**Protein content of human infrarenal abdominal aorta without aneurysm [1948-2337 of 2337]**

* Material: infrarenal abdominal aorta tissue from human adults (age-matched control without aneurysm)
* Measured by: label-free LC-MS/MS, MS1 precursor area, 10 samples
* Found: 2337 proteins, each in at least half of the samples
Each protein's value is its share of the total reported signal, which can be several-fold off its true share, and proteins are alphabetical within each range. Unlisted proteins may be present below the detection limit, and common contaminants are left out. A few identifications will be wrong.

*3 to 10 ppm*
ADP-ribosylation factor GTPase-activating protein 3 (ARFGAP3); Arfaptin-1 (ARFIP1); Clathrin interactor 1 (CLINT1); Protein canopy homolog 4 (CNPY4); COMM domain-containing protein 4 (COMMD4); COP9 signalosome complex subunit 3 (COPS3); Serine/threonine-protein kinase DCLK1 (DCLK1); m7GpppX diphosphatase (DCPS); Dynactin subunit 4 (DCTN4); ATP-dependent RNA helicase DHX15 (DHX15); Dematin (DMTN); RNA-binding protein EWS (EWSR1); Ficolin-3 (FCN3); Formin-binding protein 1 (FNBP1).
GMP synthase [glutamine-hydrolyzing] (GMPS); Non-histone chromosomal protein HMG-14 (HMGN1); Heme oxygenase 2 (HMOX2); Junctophilin-2 (JPH2); Ragulator complex protein LAMTOR2 (LAMTOR2); LIM domain only protein 7 (LMO7); LRP chaperone MESD (MESD); Macrophage metalloelastase (MMP12); Molybdopterin synthase catalytic subunit (MOCS2); N-alpha-acetyltransferase 10 (NAA10); Neuropilin-1 (NRP1); Oxysterol-binding protein 1 (OSBP); Prolyl 4-hydroxylase subunit alpha-1 (P4HA1); Phosphoacetylglucosamine mutase (PGM3).
Peptidyl-prolyl cis-trans isomerase NIMA-interacting 4 (PIN4); GDP-fucose protein O-fucosyltransferase 1 (POFUT1); Peptidyl-prolyl cis-trans isomerase (PPIL3); Ras-related protein Rab-9A (RAB9A); Ras-related C3 botulinum toxin substrate 2 (RAC2); Histone-binding protein RBBP7 (RBBP7); Replication protein A 70 kDa DNA-binding subunit (RPA1); Sorting and assembly machinery component 50 homolog (SAMM50); Sideroflexin-1 (SFXN1); Long-chain fatty acid transport protein 3 (SLC27A3); U5 small nuclear ribonucleoprotein 200 kDa helicase (SNRNP200); Putative small nuclear ribonucleoprotein G-like protein 15 (SNRPGP15); Proto-oncogene tyrosine-protein kinase Src (SRC); Transferrin receptor protein 1 (TFRC).
Tubulin polymerization-promoting protein family member 3 (TPPP3); Heat shock protein 75 kDa, mitochondrial (TRAP1); Ubiquitin/ISG15-conjugating enzyme E2 L6 (UBE2L6); Exportin-7 (XPO7).

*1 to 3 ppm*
4-aminobutyrate aminotransferase, mitochondrial (ABAT); ATP-binding cassette sub-family E member 1 (ABCE1); 3-ketoacyl-CoA thiolase, peroxisomal (ACAA1); Short-chain specific acyl-CoA dehydrogenase, mitochondrial (ACADS); Golgi resident protein GCP60 (ACBD3); Fatty acid CoA ligase Acsl3 (ACSL3); Acetyl-coenzyme A synthetase, cytoplasmic (ACSS2); Actin-like protein 6A (ACTL6A); Alpha-actinin-2 (ACTN2); Mitochondrial inner membrane m-AAA protease component AFG3L2 (AFG3L2); S-adenosylhomocysteine hydrolase-like protein 1 (AHCYL1); Protein AHNAK2 (AHNAK2); Alpha-hemoglobin-stabilizing protein (AHSP); Axin interactor, dorsalization-associated protein (AIDA); Aminoacyl tRNA synthase complex-interacting multifunctional protein 2 (AIMP2); N-acetylglucosamine-6-phosphate deacetylase (AMDHD2); Ankyrin-2 (ANK2); Apoptosis inhibitor 5 (API5); Rho GTPase-activating protein 25 (ARHGAP25); Rho guanine nucleotide exchange factor 17 (ARHGEF17); Armadillo repeat-containing protein 10 (ARMC10); Arylsulfatase A (ARSA); Arf-GAP with SH3 domain, ANK repeat and PH domain-containing protein 2 (ASAP2); Probable bifunctional dTTP/UTP pyrophosphatase/methyltransferase protein (ASMTL); Beta-1,4-galactosyltransferase 1 (B4GALT1); BAG family molecular chaperone regulator 5 (BAG5); Branched-chain-amino-acid aminotransferase, cytosolic (BCAT1); 2-oxoisovalerate dehydrogenase subunit alpha, mitochondrial (BCKDHA); Transcription factor BTF3 homolog 4 (BTF3L4).
Cathelicidin antimicrobial peptide (CAMP); F-actin-uncapping protein LRRC16A (CARMIL1); Caspase-1 (CASP1); Coiled-coil domain-containing protein 80 (CCDC80); CCN family member 2 (CCN2); Cdc42 effector protein 4 (CDC42EP4); Protein CDV3 homolog (CDV3); Centrin-2 (CETN2); Complement factor H-related protein 3 (CFHR3); Chitinase domain-containing protein 1 (CHID1); Charged multivesicular body protein 6 (CHMP6); Cytoskeleton-associated protein 5 (CKAP5); Galectin-10 (CLC); N-acylneuraminate cytidylyltransferase (CMAS); Procollagen galactosyltransferase 1 (COLGALT1); COMM domain-containing protein 1 (COMMD1); COMM domain-containing protein 9 (COMMD9); COP9 signalosome complex subunit 6 (COPS6); COP9 signalosome complex subunit 7a (COPS7A); Coronin-7 (CORO7); Casein kinase II subunit alpha (CSNK2A1); C-terminal-binding protein 1 (CTBP1); Dipeptidyl peptidase 1 (CTSC); Cullin-4A (CUL4A); Cytochrome b5 type B (CYB5B); Dynactin subunit 6 (DCTN6); Protein DDI1 homolog 2 (DDI2); Neutrophil defensin 1 (DEFA1); Diacylglycerol kinase alpha (DGKA).
Dehydrogenase/reductase SDR family member 4 (DHRS4); Protein diaphanous homolog 1 (DIAPH1); Diaphanous homolog 2 (Drosophila), isoform CRA_a (DIAPH2); Myotonin-protein kinase (DMPK); DnaJ homolog subfamily B member 2 (DNAJB2); DnaJ homolog subfamily C member 13 (DNAJC13); Developmentally-regulated GTP-binding protein 1 (DRG1); D-aminoacyl-tRNA deacylase 1 (DTD1); Deoxyuridine 5'-triphosphate nucleotidohydrolase, mitochondrial (DUT); Cytoplasmic dynein 1 intermediate chain 1 (DYNC1I1); Dysferlin (DYSF); 116 kDa U5 small nuclear ribonucleoprotein component (EFTUD2); Epidermal growth factor receptor (EGFR); Eukaryotic translation initiation factor 3 subunit D (EIF3D); Eukaryotic translation initiation factor 3 subunit G (EIF3G); Eukaryotic initiation factor 4A-III (EIF4A3); Engulfment and cell motility protein 1 (ELMO1); Engulfment and cell motility protein 2 (ELMO2); ER membrane protein complex subunit 1 (EMC1); Echinoderm microtubule-associated protein-like 4 (EML4); Bifunctional epoxide hydrolase 2 (EPHX2); Eukaryotic peptide chain release factor subunit 1 (ETF1); Exocyst complex component 3 (EXOC3); Exocyst complex component 5 (EXOC5); Exocyst complex component 7 (EXOC7); Exocyst complex component 8 (EXOC8); Coagulation factor VII (F7); FAS-associated death domain protein (FADD); IgGFc-binding protein (FCGBP).
Low affinity immunoglobulin gamma Fc region receptor II-b (FCGR2B); Ferrochelatase, mitochondrial (FECH); Fetuin-B (FETUB); Peptidyl-prolyl cis-trans isomerase FKBP11 (FKBP11); Fibronectin type III domain-containing protein 1 (FNDC1); GRB2-associated-binding protein 1 (GAB1); Guanidinoacetate N-methyltransferase (GAMT); Golgi-associated kinase 1B (GASK1B); Grancalcin (GCA); Glycine cleavage system H protein, mitochondrial (GCSH); Glial fibrillary acidic protein (GFAP); Gamma-glutamyl hydrolase (GGH); GTPase IMAP family member 4 (GIMAP4); ARF GTPase-activating protein GIT2 (GIT2); Glycolipid transfer protein (GLTP); Glia maturation factor gamma (GMFG); Guanine nucleotide-binding protein G(i) subunit alpha-1 (GNAI1); Guanine nucleotide-binding protein-like 1 (GNL1); Glucosamine-6-phosphate deaminase 2 (GNPDA2); Glycerol-3-phosphate dehydrogenase, mitochondrial (GPD2); Glycophorin-C (GYPC); Histone H2A type 2-B (H2AC21); Hepatocyte growth factor activator (HGFAC); HLA class I histocompatibility antigen, alpha chain E (HLA-E); Heme oxygenase 1 (HMOX1); Hippocalcin-like protein 1 (HPCAL1); Heat shock 70 kDa protein 4L (HSPA4L); Intercellular adhesion molecule 1 (ICAM1); Gamma-interferon-inducible protein 16 (IFI16).
Immunoglobulin heavy variable 1-46 (IGHV1-46); Inhibitor of nuclear factor kappa-B kinase-interacting protein (IKBIP); Pro-interleukin-16 (IL16); Protein IMPACT (IMPACT); Inositol polyphosphate-5-phosphatase A (INPP5A); Importin-9 (IPO9); Immunity-related GTPase family Q protein (IRGQ); Isochorismatase domain-containing protein 2 (ISOC2); Integrin alpha-2 (ITGA2); Intersectin-1 (ITSN1); Jupiter microtubule associated homolog 2 (JPT2); Importin subunit alpha-4 (KPNA3); Keratin, type II cytoskeletal 7 (KRT7); Laminin subunit alpha-2 (LAMA2); Neutrophil gelatinase-associated lipocalin (LCN2); Mitochondrial proton/calcium exchanger protein (LETM1); Galectin-7 (LGALS7); Galectin-9 (LGALS9); Leucyl-cystinyl aminopeptidase (LNPEP); Lysophosphatidylcholine acyltransferase 2 (LPCAT2); Leupaxin (LPXN); Tyrosine-protein kinase Lyn (LYN); Lysophospholipase-like protein 1 (LYPLAL1); Mannosyl-oligosaccharide 1,2-alpha-mannosidase IA (MAN1A1); Dual specificity mitogen-activated protein kinase kinase 4 (MAP2K4); Calcium uniporter protein, mitochondrial (MCU); Methyl-CpG-binding protein 2 (MECP2); Methyltransferase-like 26 (METTL26); Monoglyceride lipase (MGLL).
[F-actin]-monooxygenase MICAL1 (MICAL1); Multimerin-1 (MMRN1); Mitochondrial pyruvate carrier 2 (MPC2); 55 kDa erythrocyte membrane protein (MPP1); MAGUK p55 subfamily member 7 (MPP7); Matrix-remodeling-associated protein 5 (MXRA5); MYG1 exonuclease (MYG1); Arylacetamide deacetylase-like 1 (NCEH1); BOS complex subunit NCLN (NCLN); Neuronal calcium sensor 1 (NCS1); Acyl carrier protein, mitochondrial (NDUFAB1); NADH dehydrogenase [ubiquinone] 1 beta subcomplex subunit 11, mitochondrial (NDUFB11); E3 ubiquitin-protein ligase NEDD4 (NEDD4); Serine/threonine-protein kinase Nek7 (NEK7); Serine/threonine-protein kinase Nek9 (NEK9); NHP2-like protein 1 (NHP2L1); Nidogen-2 (NID2); Nucleolar protein 56 (NOP56); NPC intracellular cholesterol transporter 1 (NPC1); Nephronectin (NPNT); Netrin-1 (NTN1); Cytosolic Fe-S cluster assembly factor NUBP2 (NUBP2); NudC domain-containing protein 2 (NUDCD2); Diphosphoinositol polyphosphate phosphohydrolase 2 (NUDT4); Nuclear pore complex protein Nup93 (NUP93); Out at first protein homolog (OAF); Olfactomedin-4 (OLFM4); Oxysterol-binding protein-related protein 8 (OSBPL8); Oxysterol-binding protein (OSBPL9).
Beta-parvin (PARVB); Phosphoenolpyruvate carboxykinase [GTP], mitochondrial (PCK2); 2',5'-phosphodiesterase 12 (PDE12); Protein disulfide-isomerase A5 (PDIA5); [Pyruvate dehydrogenase (acetyl-transferring)] kinase isozyme 3, mitochondrial (PDK3); [Pyruvate dehydrogenase [acetyl-transferring]]-phosphatase 1, mitochondrial (PDP1); Sister chromatid cohesion protein PDS5 homolog A (PDS5A); Phosphorylase b kinase regulatory subunit beta (PHKB); Presequence protease, mitochondrial (PITRM1); 1-phosphatidylinositol 4,5-bisphosphate phosphodiesterase delta-3 (PLCD3); 5'-3' exonuclease PLD3 (PLD3); Perilipin-2 (PLIN2); Xaa-Arg dipeptidase (PM20D2); DNA-directed RNA polymerase II subunit GRINL1A, isoforms 4/5 (POLR2M); Peptidyl-prolyl cis-trans isomerase D (PPID); Periplakin (PPL); Protein phosphatase 1B (PPM1B); Protein phosphatase 1 regulatory subunit 21 (PPP1R21); Serine/threonine-protein phosphatase 2A 56 kDa regulatory subunit epsilon isoform (PPP2R5E); Lysosomal Pro-X carboxypeptidase (PRCP); Proteoglycan 4 (PRG4); Protein kinase C beta type (PRKCB); Vitamin K-dependent protein C (PROC); Pre-mRNA-processing factor 19 (PRPF19); Pre-mRNA-processing-splicing factor 8 (PRPF8); Phosphoribosyl pyrophosphate synthase-associated protein 2 (PRPSAP2); Prostaglandin G/H synthase 1 (PTGS1); Tyrosine-protein phosphatase non-receptor type 23 (PTPN23); Receptor-type tyrosine-protein phosphatase gamma (PTPRG).
Pentraxin-related protein PTX3 (PTX3); Ras-related protein Rab-13 (RAB13); Rab GTPase-activating protein 1 (RABGAP1); Ran GTPase-activating protein 1 (RANGAP1); RNA-binding protein 39 (RBM39); All-trans-retinol 13,14-reductase (RETSAT); Mitochondrial Rho GTPase 1 (RHOT1); RAB7A-interacting MON1-CCZ1 complex subunit 1 (RIMOC1); Regulator of microtubule dynamics protein 1 (RMDN1); Regulation of nuclear pre-mRNA domain-containing protein 1B (RPRD1B); RUN and FYVE domain-containing protein 1 (RUFY1); NAD(+) hydrolase SARM1 (SARM1); Secretory carrier-associated membrane protein 3 (SCAMP3); Saccharopine dehydrogenase-like oxidoreductase (SCCPDH); Secernin-3 (SCRN3); Protein transport protein Sec24C (SEC24C); Septin-6 (SEPT6); Septin-4 (SEPTIN4); Splicing factor 3B subunit 1 (SF3B1); Splicing factor 3B subunit 3 (SF3B3); Secreted frizzled-related protein 2 (SFRP2); Small glutamine-rich tetratricopeptide repeat-containing protein alpha (SGTA); SH3 domain-containing kinase-binding protein 1 (SH3KBP1); Serine hydroxymethyltransferase, cytosolic (SHMT1); Tyrosine-protein phosphatase non-receptor type substrate 1 (SIRPA); Neutral amino acid transporter A (SLC1A4); Mitochondrial dicarboxylate carrier (SLC25A10); Mitochondrial 2-oxoglutarate/malate carrier protein (SLC25A11); Amino acid transporter heavy chain SLC3A2 (SLC3A2).
Small acidic protein (SMAP); WD40 repeat-containing protein SMU1 (SMU1); U1 small nuclear ribonucleoprotein 70 kDa (SNRNP70); U2 small nuclear ribonucleoprotein A' (SNRPA1); Sorting nexin-27 (SNX27); Sclerostin (SOST); Spartin (SPART); Cytospin-B (SPECC1); Signal recognition particle subunit SRP54 (SRP54); Serine/arginine-rich splicing factor 11 (SRSF11); Serine/arginine-rich splicing factor 9 (SRSF9); Striatin-3 (STRN3); E3 ubiquitin-protein ligase CHIP (STUB1); Syntaxin-2 (STX2); Syntaxin-4 (STX4); Syntaxin-binding protein 2 (STXBP2); Succinate--CoA ligase [ADP-forming] subunit beta, mitochondrial (SUCLA2); Synapse-associated protein 1 (SYAP1); TBC1 domain family member 9B (TBC1D9B); Tubulin-specific chaperone D (TBCD); Thrombospondin-3 (THBS3); Thimet oligopeptidase (THOP1); TIR domain-containing adapter molecule 2 (TICAM2); Tumor necrosis factor alpha-induced protein 8-like protein 3 (TNFAIP8L3); Transportin-2 (TNPO2); Mitochondrial import receptor subunit TOM22 homolog (TOMM22); Nucleoprotein TPR (TPR); Thiosulfate sulfurtransferase (TST); Gamma-tubulin complex component 2 (TUBGCP2).
Thioredoxin reductase 2, mitochondrial (TXNRD2); Ubiquitin-like modifier-activating enzyme 7 (UBA7); (E3-independent) E2 ubiquitin-conjugating enzyme (UBE2O); UBX domain-containing protein 4 (UBXN4); Ubiquitin carboxyl-terminal hydrolase 15 (USP15); Ubiquitin carboxyl-terminal hydrolase 7 (USP7); Vesicle-associated membrane protein 8 (VAMP8); Vacuolar protein sorting-associated protein 18 homolog (VPS18); Vacuolar protein-sorting-associated protein 25 (VPS25); Vacuolar protein sorting-associated protein 28 homolog (VPS28); WASH complex subunit 2A (WASHC2A); WW domain-binding protein 2 (WBP2); WD repeat and FYVE domain-containing protein 1 (WDFY1).

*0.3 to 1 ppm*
Beta-adducin (ADD2); Delta-1-pyrroline-5-carboxylate synthase (ALDH18A1); Polyunsaturated fatty acid 5-lipoxygenase (ALOX5); Sarcoplasmic/endoplasmic reticulum calcium ATPase 3 (ATP2A3); Bridging integrator 2 (BIN2); Mitotic checkpoint protein BUB3 (BUB3); Serine/threonine-protein kinase MRCK beta (CDC42BPB); Chitinase-3-like protein 1 (CHI3L1); Chitotriosidase-1 (CHIT1); Chloride channel CLIC-like protein 1 (CLCC1).
C-type lectin domain family 4 member G (CLEC4G); Beta-Ala-His dipeptidase (CNDP1); Carnitine O-palmitoyltransferase 2, mitochondrial (CPT2); Cytokine receptor-like factor 3 (CRLF3); Dedicator of cytokinesis protein 2 (DOCK2); Docking protein 2 (DOK2); Eukaryotic translation initiation factor 5B (EIF5B); Protein eva-1 homolog B (EVA1B); Ena/VASP-like protein (EVL); Coagulation factor X (F10).
Prolyl endopeptidase FAP (FAP); F-box only protein 7 (FBXO7); Ficolin-2 (FCN2); Glutamate--cysteine ligase regulatory subunit (GCLM); GTPase IMAP family member 1 (GIMAP1); Beta-galactosidase (GLB1); Hexokinase-3 (HK3); Porphobilinogen deaminase (HMBS); Estradiol 17-beta-dehydrogenase 11 (HSD17B11); Interferon-induced protein with tetratricopeptide repeats 3 (IFIT3).
Cation-independent mannose-6-phosphate receptor (IGF2R); Kinesin-like protein KIF2A (KIF2A); Phosphatidylcholine-sterol acyltransferase (LCAT); Hormone-sensitive lipase (LIPE); Leucine-rich repeat-containing protein 25 (LRRC25); MAP1 light chain LC2 (MAP1A); MARCKS-related protein (MARCKSL1); Mannan-binding lectin serine protease 1 (MASP1); Mannose-binding protein C (MBL2); Myelin basic protein (MBP).
Interstitial collagenase (MMP1); Neutrophil collagenase (MMP8); Unconventional myosin-Ib (MYO1B); Myozenin-1 (MYOZ1); Nucleolar protein 58 (NOP58); RNA cytosine C(5)-methyltransferase NSUN2 (NSUN2); Prolyl 4-hydroxylase subunit alpha-2 (P4HA2); Phosducin-like protein 3 (PDCL3); Pyruvate kinase PKLR (PKLR); Platelet-activating factor acetylhydrolase (PLA2G7).
Phospholipase B-like 1 (PLBD1); Procollagen-lysine,2-oxoglutarate 5-dioxygenase 2 (PLOD2); Phostensin (PPP1R18); cAMP-dependent protein kinase type II-beta regulatory subunit (PRKAR2B); E3 SUMO-protein ligase RanBP2 (RANBP2); Protein scribble homolog (SCRIB); Splicing factor 3A subunit 1 (SF3A1); SH3 domain-binding glutamic acid-rich protein (SH3BGR); Sialoadhesin (SIGLEC1); SLIT-ROBO Rho GTPase-activating protein 2 (SRGAP2).
Antigen peptide transporter 1 (TAP1); Treacle protein (TCOF1); Tubulin gamma-1 chain (TUBG1); Ubiquitin-like modifier-activating enzyme 5 (UBA5); Ubiquitin-associated domain-containing protein 1 (UBAC1); Protein unc-13 homolog D (UNC13D); WD repeat-containing protein 37 (WDR37).

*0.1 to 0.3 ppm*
Polymeric immunoglobulin receptor (PIGR); Ran-binding protein 3 (RANBP3); Structural maintenance of chromosomes flexible hinge domain-containing protein 1 (SMCHD1).